Title: Sus scrofa NAA15 – N-alpha-acetyltransferase 15, NatA auxiliary subunit

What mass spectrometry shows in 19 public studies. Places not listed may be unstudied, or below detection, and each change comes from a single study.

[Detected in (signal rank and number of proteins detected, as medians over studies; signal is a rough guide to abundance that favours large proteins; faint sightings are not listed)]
heart left ventricle [#280 of 3500 (1 study)]
anterior pituitary cells [#770 of 6400 (1 study)]
granulosa cells [#720 of 4300 (1 study)]
IPEC-J2 cells (Sus scrofa with Salmonella enterica) [#580 of 2100 (1 study)]
endometrium [#1000 of 5100 (1 study)]
IPEC-J2 cells [#690 of 2000 (1 study)]
pancreatic ductal organoids [#1600 of 8300 (1 study)]
left atrium [#1200 of 5200 (1 study)]
left ventricle [#1200 of 5000 (1 study)]
right atrium [#1300 of 5200 (1 study)]
right ventricle [#1300 of 5000 (1 study)]
pituitary gland [#1500 of 6400 (1 study)]
pancreas [#1700 of 6500 (2 studies, 1600 to 1900)]
caudate nucleus [#1600 of 5100 (1 study)]
liver [#1800 of 5600 (1 study)]
jejunum [#1400 of 3500 (1 study)]
peripheral blood mononuclear cells [#1300 of 2800 (1 study)]
distal colon [#1500 of 3200 (1 study)]
cerebral cortex [#1800 of 4600 (1 study)]
proximal colon [#1600 of 3500 (1 study)]
lung [#2500 of 6100 (1 study)]
lung lower lobe [#2000 of 3200 (1 study)]
kidney [#2200 of 3300 (1 study)]
lung [#2700 of 4600 (1 study)]
longissimus dorsi muscle [#3000 of 5100 (1 study)]

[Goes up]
longissimus dorsi muscle of large-body Lijiang pigs | 6 months vs 0 months old, large-body Lijiang pigs | 1.5-fold (n=3)
longissimus dorsi muscle of small-body Lijiang pigs | 6 months vs 0 months old, small-body Lijiang pigs | 1.6-fold (n=3)